Drosophila melanogaster CG31145, Extracellular serine/threonine protein CG31145

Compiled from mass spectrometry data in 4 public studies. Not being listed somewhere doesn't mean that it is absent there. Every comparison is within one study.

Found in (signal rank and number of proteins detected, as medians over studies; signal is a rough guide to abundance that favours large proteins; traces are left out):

* male accessory gland  no. 660 of 1500 (1 study)
* prepupa  no. 3300 of 6900 (1 study)
* head  no. 3500 of 5800 (2 studies, 3200 to 3800)